**uvrB UvrABC system protein B, Pseudomonas putida [Q88LF9]**

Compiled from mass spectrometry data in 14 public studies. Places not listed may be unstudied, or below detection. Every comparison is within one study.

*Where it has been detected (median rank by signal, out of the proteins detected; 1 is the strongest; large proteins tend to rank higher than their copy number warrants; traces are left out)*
cultured cells  rank 1100 of 2000 (13 studies, middle half 970 to 1200)

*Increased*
membrane-enriched fraction of cultured Pseudomonas putida BIRD-1 ΔaepXVW mutant cells; 2-aminoethylphosphonate as sole phosphorus source vs low phosphate: 4.6x (n=3)
Pseudomonas putida KT2440 engineered strain 2595; 48 h vs 8 h in deepwell plates: 2.1x (n=3)

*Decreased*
engineered Pseudomonas putida KT2440 strain grown in M9 minimal medium; p-coumarate added to D-alanine and L-malate vs D-alanine and L-malate alone: 1.6x (n=3)
Pseudomonas putida KT2440 strain HGL0638 cultured in M9 glucose medium; isoprenol vs no isoprenol: 3x (n=3)
Pseudomonas putida KT2440 CRISPRi strains engineered for isoprenol production; CRISPRi PP_0368+PP_0528+PP_0812 vs control strain: 1.9x (n=3)
Pseudomonas putida KT2440 CRISPRi strains engineered for isoprenol production; CRISPRi PP_0812+PP_0813 vs control strain: 1.5x (n=3)

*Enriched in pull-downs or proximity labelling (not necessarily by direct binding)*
Pseudomonas putida KT2440 cells labeled in situ and enriched on streptavidin; PQQ2 probe vs native PQQ: 2.6x (n=4)
Pseudomonas putida KT2440 cells labeled in situ and enriched on streptavidin; PQQ4 probe vs native PQQ: 2.2x (n=4)